**Interactors of the BRCA1 R1699Q BRCT mutant compared with full-length BRCA1 in irradiated human RPE1 cells**

BRCA1 R1699Q is a missense change in the tandem BRCT domains, which bind phosphorylated partner proteins. TP53- and BRCA1-deficient RPE1 hTERT cells expressing doxycycline-inducible TY-1-tagged wild-type or R1699Q BRCA1 were irradiated with 5 Gy. Anti-TY-1 immunoprecipitates taken one hour later were compared by label-free mass spectrometry.

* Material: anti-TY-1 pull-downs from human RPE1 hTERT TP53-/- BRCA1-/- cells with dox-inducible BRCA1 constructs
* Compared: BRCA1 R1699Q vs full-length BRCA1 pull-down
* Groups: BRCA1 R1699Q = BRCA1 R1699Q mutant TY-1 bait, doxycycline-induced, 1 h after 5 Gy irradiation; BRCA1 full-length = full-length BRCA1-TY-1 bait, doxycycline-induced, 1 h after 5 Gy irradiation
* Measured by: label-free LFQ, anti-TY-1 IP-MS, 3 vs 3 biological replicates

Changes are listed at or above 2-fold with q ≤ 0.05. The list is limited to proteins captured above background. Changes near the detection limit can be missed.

Of 328 proteins compared, none was higher and 8 lower in “BRCA1 R1699Q” than in “BRCA1 full-length”.

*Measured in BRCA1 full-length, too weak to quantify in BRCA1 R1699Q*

| Symbol | Accession | Replicates detected |
| --- | --- | --- |
| BRCC3 | P46736 | 3/3 |
| UIMC1 | Q96RL1 | 3/3 |
| BABAM2 | Q9NXR7 | 3/3 |
| BABAM1 | Q9NWV8 | 3/3 |
| ABRAXAS1 | Q6UWZ7 | 3/3 |
| BRIP1 | Q9BX63 | 3/3 |
| SUMO2 | P61956 | 3/3 |
| RBBP8 | Q99708 | 3/3 |

Among the partners that were lost are those recruited through phosphorylated motifs recognised by the BRCT domains: Abraxas and the rest of the BRCA1-A complex, BRIP1 and CtIP (RBBP8). This fits a loss of phosphopeptide binding by the mutant.